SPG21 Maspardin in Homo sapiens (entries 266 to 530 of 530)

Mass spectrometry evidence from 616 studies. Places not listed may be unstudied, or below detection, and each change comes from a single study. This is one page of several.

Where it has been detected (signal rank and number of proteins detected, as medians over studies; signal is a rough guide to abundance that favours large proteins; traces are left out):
- double-positive cells: rank 3300 of 5800 (1 study)
- KM12SM cells: rank 3600 of 6700 (1 study)
- liver spheroids: rank 3400 of 5900 (1 study)
- lung: rank 4100 of 8800 (3 studies, 2900 to 4200)
- granulosa cells: rank 3200 of 5200 (2 studies, 2700 to 3600)
- U-87 MG cells: rank 3900 of 7900 (2 studies, 3600 to 4300)
- HEL92.1.7 cells: rank 3400 of 5800 (1 study)
- neurons: rank 3400 of 5800 (1 study)
- AGS cells: rank 3200 of 5300 (3 studies, 2800 to 3300)
- synovial fibroblasts: rank 3400 of 6000 (1 study)
- MV4-11 cells: rank 3700 of 7000 (4 studies, 3300 to 4700)
- HPAF-II cells: rank 3100 of 4900 (1 study)
- dermal fibroblasts: rank 3400 of 5800 (5 studies, 2000 to 4000)
- liver: rank 3200 of 5100 (9 studies, middle half 2700 to 3500)
- PC-3 cells: rank 3900 of 7500 (5 studies, 2400 to 4800)
- JeKo-1 cells: rank 3300 of 5500 (1 study)
- skull: rank 3200 of 5100 (1 study)
- 22Rv1 cells: rank 3500 of 6000 (3 studies, 3000 to 4500)
- LS180 cells: rank 4700 of 11000 (1 study)
- giant cell tumor of bone cells: rank 3800 of 7000 (1 study)
- pericytes (Homo sapiens with Severe acute respiratory syndrome coronavirus 2): rank 3600 of 6500 (1 study)
- iPSC-derived astrocytes: rank 3700 of 6900 (3 studies, 2300 to 4300)
- LPS141 cells: rank 3700 of 6600 (1 study)
- DLD-1 cells: rank 4300 of 8900 (3 studies, 4100 to 4500)
- iPSC-derived neurons: rank 4100 of 8100 (3 studies, 3400 to 5000)
- VCaP cells: rank 3600 of 6300 (2 studies, 3500 to 3700)
- bone marrow mesenchymal stem cells: rank 3800 of 7100 (1 study)
- thoracic aorta: rank 3800 of 6800 (1 study)
- neural progenitor cells: rank 3900 of 7300 (3 studies, 3600 to 4000)
- enteroids: rank 3600 of 6300 (1 study)
- iPSC-derived cortical neurons: rank 3100 of 4600 (1 study)
- MDA-MB-468 cells: rank 4300 of 8800 (2 studies)
- SK-N-BE(2) cells: rank 3600 of 6000 (1 study)
- trophoblast stem cells: rank 3300 of 5200 (2 studies, 2800 to 3900)
- fibroblasts (Homo sapiens with Human betaherpesvirus 5): rank 3800 of 6900 (1 study)
- LM2 cells: rank 4000 of 7400 (1 study)
- jejunal enterocytes: rank 3600 of 6200 (1 study)
- OPM-2 cells: rank 4200 of 8100 (1 study)
- pancreatic tumor: rank 4200 of 8200 (2 studies, 4100 to 4300)
- endothelial colony forming cells: rank 4200 of 8300 (1 study)
- COR-L24 cells: rank 4300 of 8500 (1 study)
- PSN1 cells: rank 4400 of 8900 (1 study)
- proximal tubular epithelial cells: rank 3700 of 6400 (1 study)
- craniopharyngioma: rank 3400 of 5300 (1 study)
- TIG-3 cells: rank 3800 of 6700 (1 study)
- dermal lymphatic endothelial cells: rank 3200 of 4600 (1 study)
- embryonic stem cells: rank 4500 of 9300 (2 studies, 3100 to 5900)
- induced neurons: rank 4100 of 7600 (3 studies, 3900 to 4400)
- DKFZ-BT40 cells: rank 3500 of 5600 (1 study)
- bronchial epithelial cells (Homo sapiens with Severe acute respiratory syndrome-related coronavirus): rank 3500 of 5400 (1 study)
- articular chondrocytes: rank 4000 of 7200 (1 study)
- Hs 578T cells: rank 3600 of 5800 (1 study)
- HEK293 Flp-In cells: rank 4400 of 8400 (1 study)
- fibroblasts (Homo sapiens with Murine respirovirus): rank 4100 of 7300 (1 study)
- glioma stem cells: rank 4400 of 8500 (2 studies, 4300 to 4500)
- HMC3 cells: rank 4300 of 8100 (2 studies, 4200 to 4400)
- peripheral blood mononuclear cells: rank 3800 of 6300 (3 studies, 2900 to 4000)
- vertebra: rank 3600 of 5700 (1 study)
- MFM223 and MDA-MB-231 cells: rank 4000 of 6900 (1 study)
- Panc 10.05 cells: rank 3600 of 5500 (1 study)
- cancer cell lines: rank 4100 of 6900 (2 studies, 4000 to 4200)
- renal proximal tubular epithelial cells: rank 4200 of 7500 (1 study)
- A-498 cells: rank 4200 of 7400 (1 study)
- SK-BR-3 cells: rank 3700 of 5600 (1 study)
- SW1463 cells: rank 4500 of 8600 (1 study)
- NALM-6 cells: rank 4400 of 8100 (1 study)
- ARPE-19 cells: rank 4500 of 8300 (1 study)
- THP-1 cells (Homo sapiens with Semliki Forest virus): rank 3400 of 4900 (1 study)
- pluripotent stem cells: rank 3700 of 5600 (1 study)
- HepG2 cells: rank 4400 of 8000 (10 studies, middle half 3900 to 5000)
- HCT-15 cells: rank 3800 of 5900 (2 studies, 3300 to 4200)
- tonsil: rank 3500 of 5000 (1 study)
- Ramos cells: rank 3600 of 5400 (2 studies, 2900 to 4300)
- exocrine pancreas: rank 4100 of 6700 (1 study)
- MEG-01 cells: rank 4200 of 7300 (2 studies, 3800 to 4600)
- colorectal cancer organoids: rank 3900 of 6300 (2 studies, 3600 to 4300)
- umbilical vein endothelial cells: rank 3800 of 5900 (3 studies, 2900 to 4400)
- primary hepatocytes: rank 3700 of 5400 (2 studies, 3300 to 4000)
- SD-1 cells: rank 3800 of 5700 (1 study)
- renal proximal tubular epithelial cells (Homo sapiens with BK polyomavirus): rank 4300 of 7500 (1 study)
- colon organoids: rank 4300 of 7500 (1 study)
- induced pluripotent stem cells: rank 4400 of 7900 (10 studies, middle half 4200 to 4600)
- bronchial epithelial cells (Homo sapiens with Severe acute respiratory syndrome coronavirus 2): rank 3700 of 5400 (1 study)
- LS174T cells: rank 3900 of 6000 (1 study)
- AsPC-1 cells: rank 4100 of 6700 (1 study)
- SNU-423 cells: rank 4100 of 6600 (1 study)
- iPSC-derived midbrain progenitor cells: rank 4100 of 6700 (1 study)
- LP-1 cells: rank 4600 of 8100 (1 study)
- Ishikawa cells: rank 4200 of 6800 (1 study)
- T-ALL cells: rank 4400 of 7500 (1 study)
- naive T cells: rank 3800 of 5400 (1 study)
- OVCAR-8 cells: rank 4200 of 6600 (1 study)
- Huh7 cells: rank 4400 of 7400 (9 studies, middle half 3000 to 5300)
- SK-MEL-147 cells: rank 4600 of 8000 (1 study)
- urothelial cells: rank 4400 of 7500 (1 study)
- RCC4 cells: rank 4100 of 6300 (1 study)
- urothelial cells (Homo sapiens with BK polyomavirus): rank 4500 of 7500 (1 study)
- NCI-H1975 cells: rank 4600 of 7900 (1 study)
- IMR-90 cells: rank 4500 of 7500 (1 study)
- BT-474 cells: rank 4100 of 6100 (3 studies, 3800 to 4600)
- HUVEC-CS cells: rank 4000 of 5900 (1 study)
- induced hepatocytes: rank 4000 of 5900 (1 study)
- Hep3B2.1-7 cells: rank 4300 of 6600 (1 study)
- RS4;11 cells: rank 4000 of 5800 (1 study)
- skin organoid epidermis: rank 4500 of 7100 (1 study)
- breast: rank 4600 of 7300 (1 study)
- MCF10A cells: rank 4600 of 7300 (4 studies, 3600 to 5200)
- HFF-1 cells: rank 4300 of 6500 (2 studies, 2600 to 6000)
- KYSE-270 cells: rank 4900 of 8300 (1 study)
- iPSC-derived neural cells: rank 4900 of 8300 (1 study)
- lentoid bodies: rank 5100 of 8700 (1 study)
- NCI-H2030 cells: rank 4300 of 6200 (1 study)
- mesenchymal stem cells: rank 4500 of 6800 (1 study)
- jejunal mucosa: rank 4400 of 6400 (1 study)
- prefrontal cortex: rank 5100 of 8500 (1 study)
- SU.86.86 cells: rank 4900 of 7900 (1 study)
- Huh7 cells (Homo sapiens with SARS coronavirus): rank 4400 of 6500 (1 study)
- cerebral organoids: rank 4800 of 7500 (3 studies, 3000 to 5100)
- BLM cells: rank 4900 of 7700 (1 study)
- medulloblastoma: rank 4900 of 7700 (2 studies, 4700 to 5100)
- gastric cancer cell lines: rank 4900 of 7500 (1 study)
- hESC-derived organoids: rank 4800 of 7200 (1 study)
- HFFF-TERT fibroblasts (Homo sapiens with Human betaherpesvirus 5): rank 5000 of 7800 (1 study)
- CD34+ hematopoietic stem/progenitor cells: rank 4700 of 7000 (1 study)
- medulloblastoma tumor: rank 5200 of 8300 (1 study)
- trophectoderm-like cells: rank 5300 of 8600 (1 study)
- HMy2.C1R cells: rank 5000 of 7700 (1 study)
- iPSC-derived astrocytes (Homo sapiens with JC polyomavirus): rank 5200 of 7600 (1 study)
- D283 Med cells: rank 6100 of 9600 (1 study)
- head and neck squamous cell carcinoma tumor: rank 6100 of 9200 (1 study)

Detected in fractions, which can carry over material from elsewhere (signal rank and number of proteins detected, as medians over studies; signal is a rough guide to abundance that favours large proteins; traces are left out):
- K562 cells, lysosomes: rank 220 of 3700 (1 study)
- Jurkat cells, extracellular vesicles: rank 230 of 3600 (1 study)
- P493-6 cells, membranes: rank 310 of 2700 (1 study)
- A549 cells, late endosomes (Homo sapiens with Influenza A virus): rank 620 of 7200 (1 study)
- amniotic fluid, extracellular vesicles: rank 550 of 3400 (1 study)
- HEK293T cells, lysosomes: rank 510 of 2700 (1 study)
- A549 cells, early endosomes (Homo sapiens with Influenza A virus): rank 1100 of 7400 (1 study)
- HEK293 cells, nucleoplasm: rank 860 of 4000 (1 study)
- K562 cells, lysosomal insoluble fraction: rank 820 of 3600 (1 study)
- SHEP21N cells, membranes: rank 880 of 3200 (1 study)
- NB-EBC1 cells, plasma membrane: rank 1300 of 5000 (1 study)
- engineered vascular tissue, ECM-enriched extract (guanidine): rank 1800 of 7800 (1 study)
- HEK293T cells, microsomes: rank 1600 of 6400 (1 study)
- engineered vascular tissue, soluble extract: rank 1900 of 8100 (1 study)

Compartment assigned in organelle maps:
- Golgi apparatus, including endosome and lysosome: HCC827 cells
- cytosol, including cytoskeleton: NCI-H322 cells
- plasma membrane (UniProt gives cytoplasm and cytosol): THP-1 cells
- lysosome: iNeurons

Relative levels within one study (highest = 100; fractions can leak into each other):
- T47D cells 100, MCF7 cells 86, HCC1143 cells 80, BT-20 cells 77, down to HCC1419 cells 53
- foreskin fibroblasts 100, embryoid bodies 41, induced pluripotent stem cells 29
- HT-29 cells 100, RKO cells 92, induced pluripotent stem cells 35
- foreskin fibroblasts 100, embryoid bodies 66, embryonic stem cells 54
- foreskin fibroblasts 100, embryoid bodies 72, embryonic stem cells 46
- U-937 cells 100, Mono-Mac-6 cells 88, HL-60 cells 84, ML-2 cells 77, down to RS4;11 cells 20
- SK-MEL-3 cells 100, SK-MEL-1 cells 85, G-361 cells 80, SH-4 cells 72, down to A375 cells 42
- COR-L24 cells 100, KYSE-270 cells 58, SU.86.86 cells 50, TT cells 32
- PLC/PRF/5 cells 100, HLF cells 84, HLE cells 74, HuH-1 cells 71, down to Huh7 cells 33
- SK-MEL-2 cells 100, A431 cells 79, MCF7 cells 67, NCI-H1975 cells 57, down to NCI-H2030 cells 36
- PANC-1 cells 100, Panc 10.05 cells 42, AsPC-1 cells 36, MIA PaCa-2 cells 30, down to SW1990 cells 17
- PLC/PRF/5 cells 100, HLF cells 84, HLE cells 74, HuH-1 cells 72, down to Huh7 cells 34
- fractions of HEK293T cells: microsomes 100, REEP5-positive ER membrane vesicles 49, whole 38
- fractions of MDA-MB-231 cells: small extracellular vesicles 100, blebbisomes 65, motile vesicles 47, large extracellular vesicles 43

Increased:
- human 1BR3-hTERT immortalized fibroblasts | 6 Gy irradiation (48 h) vs untreated, in PBRM1 knockout cells | 1.4x (n=2)
- human BT-549 breast cancer cells vs human MCF-10A breast epithelial cells | BT-549 triple-negative breast cancer cells vs non-tumorigenic MCF-10A cells | 4.5x (n=9)
- engineered cardiac microtissues from human embryonic stem cell-derived cardiomyocytes and fibroblasts | hESC-macrophage engraftment vs no macrophages, day 3 | 1.7x (n=7)
- engineered cardiac microtissues from human embryonic stem cell-derived cardiomyocytes and fibroblasts | hESC-macrophage engraftment vs no macrophages, day 14 | 1.6x (n=9)
- primary human coronary artery endothelial cells cultured for 7 days | 1% O2 vs 20% O2 for 7 days | 2.1x (n=5)
- 10-week cortical organoids differentiated from human induced pluripotent stem cells vs human induced pluripotent stem cells (UCLiOO017-A-1 line) | cortical organoids (IDMA medium) vs undifferentiated iPSCs | quantified only in IDMA organoid (n=3)
- cultured human cells (FamC set) | Torin plus ATR inhibitor vs Torin alone | 1.9x (n=4)
- cultured human cells (FamB set) | Torin plus ATR inhibitor vs Torin alone | 2.2x (n=4)
- human neocortex-derived neuroepithelial stem cell cultures | 30 days of differentiation vs undifferentiated stem cells | 3.2x (n=3)
- human neocortex-derived neuroepithelial stem cell cultures | 60 days of differentiation vs undifferentiated stem cells | 4x (n=3)
- human neocortex-derived neuroepithelial stem cell cultures | 90 days of differentiation vs undifferentiated stem cells | 5.9x (n=3)
- human neocortex-derived neuroepithelial stem cell cultures | 120 days of differentiation vs undifferentiated stem cells | 1.9x (n=2)
- embryoid bodies differentiated from human hi12 iPSCs vs human hi12 induced pluripotent stem cells | embryoid bodies vs iPSCs | 1.4x (n=3)
- embryoid bodies differentiated from human HS980 embryonic stem cells vs human HS980 embryonic stem cells | embryoid body differentiation vs undifferentiated stem cells | 1.5x (n=3)
- crude chromatin fraction of human HEK293 cells | heat shock vs control | 2.1x (n=3)
- crude chromatin fraction of human HEK293 cells | heat shock followed by recovery vs control | 2.1x (n=3)
- human HEK293 Flp-In T-REx cells | ATP5MG-tFT expression vs no fusion protein | quantified only in ATP5MG-tFT (n=4)
- human HEK293T cells | cysteine-free medium vs complete medium (24 h) | 2.3x (n=4)
- H9 human embryonic stem cells differentiating into induced neurons by NGN2 induction | day 2 vs day 0 of neuronal differentiation | 1.3x (n=2)
- H9 human embryonic stem cells differentiating into induced neurons by NGN2 induction | day 4 vs day 0 of neuronal differentiation | 1.9x (n=2)
- H9 human embryonic stem cells differentiating into induced neurons by NGN2 induction | day 6 vs day 0 of neuronal differentiation | 1.9x (n=2)
- H9 human embryonic stem cells differentiating into induced neurons by NGN2 induction | day 8 vs day 0 of neuronal differentiation | 2.3x (n=2); this study has 2 more such comparisons
- human Ff-I01 iPSCs differentiated into hepatocyte-like cells in 2D culture | day 11 of differentiation vs day 0 iPSCs | 1.3x (n=3)
- human Ff-I01 iPSCs differentiated into hepatocyte-like cells in 2D culture | day 13 of differentiation vs day 0 iPSCs | 1.4x (n=3)
- immortalized human KM155C25 skeletal muscle satellite cells | differentiation day 2 (48 h) vs proliferating myoblasts (day -1) | 1.6x (n=3)
- immortalized human KM155C25 skeletal muscle satellite cells | differentiation day 3 (72 h) vs proliferating myoblasts (day -1) | 1.6x (n=3)
- immortalized human KM155C25 skeletal muscle satellite cells | differentiation day 4 (96 h) vs proliferating myoblasts (day -1) | 1.4x (n=3)
- human LM3 hepatocellular carcinoma cells | MALAT1 knockdown vs negative control | 1.6x (n=3)
- human LNCaP prostate cancer cells vs human RWPE-1 benign prostate epithelial cells | LNCaP prostate cancer cells vs benign RWPE-1 cells, both in MEM | 1.5x (n=3)
- monocyte-derived myeloid cells from healthy human blood donors vs monocytes from healthy human blood donors | M1 macrophages vs monocytes | 1.9x (n=3)
- human MDA-MB-231 triple-negative breast cancer cells | radioresistant vs parental (radiosensitive) | 1.6x (n=3)
- surface proteins of human monocyte-derived macrophages differentiated in culture from CD14+ blood monocytes | interleukin-4 (M2a polarisation) vs M-CSF-only control | 1.9x (n=2)
- human OMM2.5 uveal melanoma cells expressing Cas9 with a doxycycline-inducible CDS2 sgRNA | doxycycline-induced CDS2 knockout vs DMSO vehicle | 1.3x (n=3)
- human PaTu-8988T pancreatic cancer cells | 5 uM brequinar (24 h) vs DMSO | 1.3x (n=3)
- human SH-SY5Y neuroblastoma cells | differentiated vs undifferentiated, wild type | 2.6x (n=3)
- human SH-SY5Y neuroblastoma cells | differentiation for 10 days vs undifferentiated, wild type | 2x (n=3)
- human SUM159 breast cancer cells | MZ1-resistant vs parental | 2.1x (n=4)
- PMA-differentiated human THP-1 macrophages vs human THP-1 cells | PMA-differentiated M0 macrophages vs undifferentiated THP-1 monocytes | 2.6x (n=3)
- human umbilical vein endothelial cells (HUVEC) cultured under flow or static conditions | oscillatory shear stress vs static | 1.5x (n=4)

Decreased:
- human A375 melanoma cells | CR-1-31-B (10 nM, 36 h) vs DMSO | 1.9x (n=4)
- BRAF-inhibitor-resistant human A375R melanoma cells selected with PLX4032 | CR-1-31-B (10 nM, 36 h) vs DMSO | 1.6x (n=4)
- extracellular vesicles isolated from human amniotic fluid | term vs second trimester gestation | 2.8x (n=6)
- primary human brain astrocytes cultured from healthy cortical tissue | SARS-CoV-2 infection vs mock | 1.4x (n=3)
- primary human brain astrocytes cultured from healthy cortical tissue | HIV-1 and SARS-CoV-2 co-infection vs mock | 1.4x (n=3)
- primary B cells isolated from human peripheral blood and cultured | EBV infection (14 days) vs uninfected | 1.4x (n=3)
- primary B cells isolated from human peripheral blood and cultured | EBV infection (28 days) vs uninfected | 1.6x (n=3)
- primary normal human bronchial epithelial cells (NHBE) grown in culture | SARS-CoV-2 infection vs mock, both vehicle-treated | 1.6x (n=6)
- human Calu-3 lung adenocarcinoma cells | alpha variant SARS-CoV-2 (7 days) vs not infected | 1.3x (n=3)
- differentiated epithelial cells of human colon organoids grown in vitro vs stem cells of human colon organoids grown in vitro | differentiated cells vs stem cells | 1.5x (n=3)
- human EW-1 Ewing sarcoma cells with doxycycline-inducible EWSR1-FLI1 shRNA | doxycycline-induced EWSR1-FLI1 knockdown vs untreated | 1.6x (n=3)
- human HCCLM3 hepatocellular carcinoma cells | TGFB1 (10 ng/mL, 48 h) vs untreated | 1.6x (n=3)
- lysosomes purified from human HEK293T cells | LYSET knockout vs wild type | 1.7x (n=3)
- immature hepatocytes (day 16 of differentiation) derived from human embryonic stem cells | HNF4A DNA-binding domain deletion vs wild type, at day 16 | 1.7x (n=4)
- human HT-29 colorectal adenocarcinoma cells | 25 µM mitragynine (24 h) vs DMSO vehicle | 2.1x (n=5)
- human imBMEP-A immortalized bone marrow erythroid progenitor cells | day 7 vs day 0 of differentiation | 2.3x (n=8)
- human induced pluripotent stem cells 201B7 vs human dermal fibroblasts HDF1388 in culture | iPSC 201B7 vs parental dermal fibroblasts | 2.3x (n=3)
- human Ff-I01 iPSCs differentiated into hepatocyte-like cells in 2D culture | day 4 of differentiation vs day 0 iPSCs | 1.5x (n=2)
- human K029A melanoma cells | pitavastatin (24 h) vs DMSO, in BRAF-inhibitor resistant cells | 1.4x (n=3)
- human K029A melanoma cells | chronic BRAF-inhibitor resistant vs parental, both DMSO-treated | 1.5x (n=3)
- lysosomes isolated by Lyso-IP from human K562 CRISPRi cells (total lysosomal extract) | ATP6V1E1 knockdown vs non-targeting control | 1.6x (n=3)
- human LN-229 glioblastoma cells stably expressing shRNA | HOTAIRM1 shRNA knockdown vs non-target shRNA | 2.9x (n=4)
- human LNCaP cells | compound T (48 h) vs DMSO | 1.9x (n=3)
- human MCF-7 breast cancer cells | human plasma-like medium vs conventional DMEM, both in 2D culture | 1.6x (n=4)
- in vitro polarized macrophages derived from blood monocytes of healthy donors | M1 polarization (LPS + IFN-gamma) vs M2 polarization (IL-4 + IL-13) | 1.8x (n=3)
- primary human myotubes differentiated in culture from skeletal muscle myoblasts in serum-free medium | day 10 vs day 1 of differentiation, with IGF1 | 1.6x (n=4)
- human induced pluripotent stem cell-derived retinal pigment epithelium monolayers | 48 h after enzymatic dissociation vs undissociated monolayer | 1.4x (n=3)
- human SH-SY5Y neuroblastoma cells | retinoic acid in 10% FBS for 6 days vs undifferentiated | 1.6x (n=3)
- human SH-SY5Y neuroblastoma cells | retinoic acid then retinoic acid plus TPA in 10% FBS for 6 days vs undifferentiated | 1.7x (n=3)
- PMA-differentiated human THP-1 macrophages | MVA infection (12 h) vs mock-infected (12 h) | 1.3x (n=2)
- human U251 glioblastoma cells under continuous temozolomide treatment | temozolomide for 6 days vs untreated | 1.9x (n=5)

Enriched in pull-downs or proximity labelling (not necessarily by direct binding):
- lysosome immunoprecipitations from human 293T cells expressing tagged TMEM192 | TMEM192-3xHA vs TMEM192-2xFLAG IP, in TECPR2 mutant cells | 70x (n=4)
- streptavidin pull-downs of APEX2-biotinylated proteins from human HEK293T cells | endosome APEX2 (2xFYVE) vs cytosolic APEX2 (NES) | 5.7x (n=3)
- streptavidin pull-downs of APEX2-biotinylated proteins from human HEK293T cells | lysosomal APEX2 (LAMP1) vs cytosolic APEX2 (NES) | 5.8x (n=3)
- streptavidin pull-downs of APEX2-biotinylated proteins from human HEK293T cells | late endosome/lysosome APEX2 (LAMTOR1) vs cytosolic APEX2 (NES) | 4.3x (n=3)
- streptavidin pull-downs of biotinylated proteins from human HEK293 T-REx cells expressing miniTurboID-V5 | PRICKLE2 miniTurboID vs miniTurboID alone | 3.1x (n=5)
- streptavidin pull-downs of biotinylated proteins from human HEK293 T-REx cells expressing miniTurboID-V5 | PRICKLE3 miniTurboID vs miniTurboID alone | 3.2x (n=5)
- streptavidin pull-downs from human cells with doxycycline-induced NRAS Q61R expression after 14 days of senescence induction | 673A-Ald probe pull-down vs DMSO no-probe control | quantified only in 673A-Ald probe (n=4)
- streptavidin pull-downs from human cells with doxycycline-induced NRAS Q61R expression after 14 days of senescence induction | 673A-MA probe pull-down vs DMSO no-probe control | quantified only in 673A-MA probe (n=4)
- primary high-grade serous ovarian cancer cells derived from patient ascites and cultured ex vivo | 3D spheres enriched for cancer stem cells vs adherent 2D culture | 1.8x (n=10)

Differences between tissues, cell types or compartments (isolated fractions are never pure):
- Homo sapiens A549 cells | late vs early endosomes, infected without amphotericin B | 2.1x higher (n=3)
- Homo sapiens CD4+ T cells | membrane/organelle fraction vs cytosol, resting cells | 2.4x higher (n=3)
- laser-microdissected epithelial cells from human fallopian tube lesions and high-grade serous carcinoma | FOXJ1-positive vs FOXJ1-negative epithelium | 1.6x higher (n=25)
- Homo sapiens | fibroblasts vs iPSCs | 3.5x higher (n=3)
- Homo sapiens | foreskin fibroblasts vs H9 embryonic stem cells | 1.9x higher (n=3)
- Homo sapiens | foreskin fibroblasts vs HS980 embryonic stem cells | 2.2x higher (n=3)
- Homo sapiens foreskin fibroblasts | nuclear vs cytoplasmic fraction, mock-infected | 3.7x lower (n=3)
- Homo sapiens | HCT116 vs HCT15 cells, both with BSA vehicle | 1.7x higher (n=6)
- human HEK293T cells expressing cleavable epitope-tagged REEP5 | microsomes vs cell lysate | 2.5x higher (n=3)
- Homo sapiens | hepatic stellate cells vs hepatocytes | 3.9x higher (n=3)
- Homo sapiens | HT-29 cells vs iPSCs | 2.9x higher (n=3)
- Homo sapiens | KURAMOCHI vs CAOV3 cells | 2.2x lower (n=6)
- Homo sapiens | liver sinusoidal endothelial cells vs hepatocytes | 3x higher (n=3)
- extracellular vesicles from human MDA-MB-231 breast cancer cells | MoVes vs small EVs | 2x lower (n=3)
- human neural stem cells | nucleus vs cytosol | 1.8x lower (n=4)
- Homo sapiens | RKO cells vs iPSCs | 2.6x higher (n=3)

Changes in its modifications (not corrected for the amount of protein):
- S300 phosphorylation (Q9NZD8): human PANC-1 pancreatic carcinoma cells | vvDD-IL2 vaccinia virus infection vs mock | 1.4x higher (n=4)
- S304 phosphorylation (Q9NZD8): human ACHN kidney cancer cells with RICTOR shRNA vs human ACHN kidney cancer cells with scrambled shRNA | RICTOR shRNA vs scrambled shRNA, both not irradiated | 2x higher (n=4)
- S304 phosphorylation (Q9NZD8): human MIA PaCa-2 pancreatic cancer cells | MRTX1257 (24 h) vs DMSO | 1.5x higher (n=4)
- S304 phosphorylation (Q9NZD8): human RPE1 epithelial cells | DYRK1B-SFB overexpression (doxycycline, 36 h) vs DYRK1B control line | 2.1x higher (n=2)
- S304 phosphorylation (Q9NZD8): human RPE-1 retinal pigment epithelial cells | DYRK1A(WT)-SFB overexpression vs parental | 1.5x higher (n=4)
- S304 phosphorylation (Q9NZD8): human RPE-1 retinal pigment epithelial cells | kinase-dead DYRK1A(K188R)-SFB vs wild-type DYRK1A-SFB overexpression | 2.6x lower (n=4)
- S304 phosphorylation (Q9NZD8): human pluripotent stem cells differentiating into cerebral organoids | 4 days vs 0 min of differentiation | 1.8x lower (n=4)
- S304 phosphorylation (Q9NZD8): human pluripotent stem cells differentiating into cerebral organoids | 8 days vs 0 min of differentiation | 1.6x lower (n=4)